ACTBL2, Actin beta like 2 in Canis lupus [A0A5F4D8U5]

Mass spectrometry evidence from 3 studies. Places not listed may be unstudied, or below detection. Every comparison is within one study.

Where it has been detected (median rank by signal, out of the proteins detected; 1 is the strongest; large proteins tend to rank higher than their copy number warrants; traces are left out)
- mammary tumor — #170 of 2000 (1 study)

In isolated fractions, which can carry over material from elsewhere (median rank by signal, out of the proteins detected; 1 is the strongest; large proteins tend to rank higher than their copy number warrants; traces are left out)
- ileum, mucus — #4 of 3100 (1 study)
- jejunum, mucus — #5 of 3500 (1 study)
- duodenum, mucus — #7 of 3300 (1 study)
- proximal colon, mucus — #7 of 3200 (1 study)
- cecum, mucus — #7 of 2700 (1 study)
- distal colon, mucus — #10 of 3600 (1 study)
- dog uterine stromal cells, extracellular vesicles — #25 of 2200 (1 study)